PLRG1 (Uncharacterized protein), Sus scrofa

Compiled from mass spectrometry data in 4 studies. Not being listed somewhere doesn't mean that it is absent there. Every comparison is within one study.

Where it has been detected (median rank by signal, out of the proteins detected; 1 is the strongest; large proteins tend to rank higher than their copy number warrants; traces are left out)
granulosa cells [no. 1700 of 4300 (1 study)]
pancreatic ductal organoids [no. 2500 of 8300 (1 study)]
pancreas [no. 2700 of 6900 (1 study)]
left atrium [no. 2700 of 5200 (1 study)]
right ventricle [no. 2800 of 5000 (1 study)]
right atrium [no. 3000 of 5200 (1 study)]
left ventricle [no. 3300 of 5000 (1 study)]